Cavia porcellus VAT1 – PKS_ER domain-containing protein [H0W6E0]

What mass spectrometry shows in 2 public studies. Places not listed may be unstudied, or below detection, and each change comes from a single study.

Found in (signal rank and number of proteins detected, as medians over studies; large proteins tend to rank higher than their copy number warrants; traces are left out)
* cochlea	rank 230 of 1300 (1 study)
* choroid	rank 520 of 6700 (1 study)
* sclera	rank 550 of 6100 (1 study)
* retina	rank 1800 of 6600 (1 study)